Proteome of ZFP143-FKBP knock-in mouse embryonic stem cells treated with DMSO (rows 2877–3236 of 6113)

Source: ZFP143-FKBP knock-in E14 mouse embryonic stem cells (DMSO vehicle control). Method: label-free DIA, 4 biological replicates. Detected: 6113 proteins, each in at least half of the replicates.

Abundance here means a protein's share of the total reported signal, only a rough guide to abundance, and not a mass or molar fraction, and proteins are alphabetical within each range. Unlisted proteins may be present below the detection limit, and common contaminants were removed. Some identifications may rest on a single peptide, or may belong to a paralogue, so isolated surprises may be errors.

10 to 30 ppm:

* Abcd3
* Acadl
* Acadsb
* Acsl1
* Actr10
* Adnp2
* Adpgk
* Aggf1
* Ajuba
* Ak6
* Aldh3a1
* Anapc1
* Anapc10
* Anapc7
* Ank3
* Ankle2
* Ap1m1
* Ap3d1
* Apoo
* Apool
* Arhgef7
* Arid3a
* Arid5b
* Arl2
* Atp5mj
* Babam1
* Bard1
* Bckdhb
* Bcl2l1
* Bud13
* Camk2b/Camk2g
* Capns1
* Cc2d1a
* Ccdc47
* Ccdc61
* Ccnh
* Ccnt2
* Cd151
* Cdc20
* Cdc42bpb
* Cdca2
* Cdk13
* Cdt1
* Cenpe
* Cenps
* Cers2
* Cert1
* Cetn2
* Cfap36
* Chd2/Chd1
* Ciao1
* Cirbp
* Cnot11
* Coasy
* Commd3
* Copz1
* Cpt1a
* Cryzl1
* Cst3
* Ctdspl2
* Ctsl
* Cwc22
* D8Ertd738e
* Dbr1
* Dcp1a
* Ddhd2
* Ddx31
* Ddx3y
* Ddx41
* Dhps
* Dicer1
* Dnaaf10
* Dnajc3
* Dpysl5
* Dsp
* Dus2
* Dync1li2
* Ech1
* Ect2
* Ehd4
* Ehmt1
* Elavl2
* Emg1
* Enoph1
* Epn2
* Eral1
* Esco2
* Esrrb
* Ethe1
* Exoc4
* Exosc7
* Faf2
* Faim
* Fam76a
* Fam98a/Fam98b
* Far1
* Fbxo22
* Fbxo6
* Fdxr
* Fermt2
* Fnbp1l
* Fsaf1
* Gas8
* Gclm
* Gcna
* Gigyf1
* Gmeb2
* Gna13
* Golga3
* Golm1
* Golph3l
* Gtf2a1
* Haus1
* Haus8
* Hectd1
* Hexa
* Hgh1
* Hif1an
* Hmgcl
* Hsd17b8
* Hspbp1
* Idi1
* Ilk
* Incenp
* Ints12
* Ints4
* Ints5
* Ints6
* Jakmip1
* Kansl2
* Katna1
* Kctd5
* Kdm5c/Kdm5b
* Kif20a
* Kif20b
* Kit
* Klf13
* Klf16
* Klf2
* Klf4
* Knstrn
* Kri1
* Kti12
* L2hgdh
* L3mbtl2
* Lama5
* Lgmn
* Lrch4
* Lyrm4
* Lztfl1
* M1ap
* Maip1
* Man2b1
* Map2k3/Map2k6
* Map2k4
* Map2k6
* Map2k7
* Map7d1
* Mcat
* Mcl1
* Mcts1
* Med17
* Med19
* Med22
* Med29
* Melk
* Men1
* Micos10
* Mief1
* Mme
* Mob4
* Mogs
* Mpp7
* Mrpl1
* Mrpl14
* Mrpl33
* Mrpl38
* Mrpl41
* Mrpl47
* Mrps11
* Mrps27
* Mrps31
* Mrps33
* Mrps35
* Mtpap
* Mtss2/Mtss1
* Mtx2
* Mvb12a
* Myadm
* Mynn
* Myo1a/Myo1b
* Myo1b
* Naa25
* Nagk
* Ndrg3
* Ndufa9
* Ndufb3
* Ndufb5
* Ndufs2
* Ndufv3
* Ngrn
* Nle1
* Nme7
* Nol9
* Nom1
* Nox4
* Nptxr
* Nr0b1
* Nrdc
* Nsun4
* Nt5e
* Nucks1
* Nudt3
* Nup160
* Nup43
* Ogfr
* Osbpl9
* Otub1
* Pakap
* Pard3
* Pard6b
* Patl1
* Pbdc1
* Pc
* Pcmt1
* Pde12
* Pet117
* Pex5
* Pgpep1
* Phactr4
* Phaf1
* Phip
* Pinx1
* Pip4k2b
* Pip4k2c
* Pkn2
* Plcg2
* Pmfbp1
* Polr1e
* Polr1f
* Pom121
* Ppp1r18
* Ppp1r2
* Ppp6r1
* Preb
* Prkaa1/Prkaa2
* Prkar2a
* Prkra
* Prmt1
* Prxl2b
* Ptpa
* Ptpn2
* Pus10
* Pwwp3a
* Splicing factor C9orf78 homolog (Q3TQI7)
* UPF0711 protein C18orf21 homolog (Q5XFZ0)
* UPF0688 protein C1orf174 homolog (Q80WR5)
* Uncharacterized protein CXorf38 homolog (Q8C5K5)
* Uncharacterized protein C12orf56 homolog (Q8CCC3)
* Uncharacterized protein C19orf47 homolog (Q8R3Y5)
* UPF0449 protein C19orf25 homolog (Q9D7E4)
* Rab2a
* Rab9a
* Rabac1
* Rad50
* Ramac
* Ranbp10
* Rars2
* Rbbp5
* Rbbp6
* Rbis
* Rbms3/Rbms2/Rbms1
* Rbp1
* Rcn2
* Rdh14
* Reep4
* Rfc5
* Rhox5
* Rngtt
* Rpap1
* Rpp30
* Rprd2
* Rpusd2
* Samm50
* Sap30bp
* Sars2
* Sdf2l1
* Sem1
* Sephs1
* Slc12a2
* Slc12a4/Slc12a7
* Slc1a7
* Smg9
* Snip1
* Snx30
* Snx6
* Sqstm1
* Srbd1
* Srek1
* Ssna1
* Stam2
* Stat3
* Stau1
* Stk3
* Stk38l/Stk38
* Syf2
* Tada3
* Taf10
* Taf12
* Taf1c
* Tars2
* Tbp
* Tdp2
* Tet2
* Tfe3
* Thap11
* Tinf2
* Tle5
* Tlk2
* Tmem192
* Tmem263
* Tmx2
* Tnpo2
* Tns3
* Toe1
* Tomt
* Tor1aip2
* Tp53
* Tp53bp2
* Tpp1
* Trappc13
* Trmt5
* Tssc4
* Ttc4
* Ttc9c
* Ttk
* Tubb3
* Txndc5
* Uba5
* Ube2c
* Ubfd1
* Ubr2
* Ufm1
* Unc119
* Urb1
* Usf2
* Vamp3/Vamp2
* Vps26b
* Wdr37
* Wdr82
* Xaf1
* Yipf5
* Yju2
* Ythdc1
* Zc3hav1l
* Zcchc10
* Zfp26/Zfp39
* Znf512
* Znf598
* Znrf2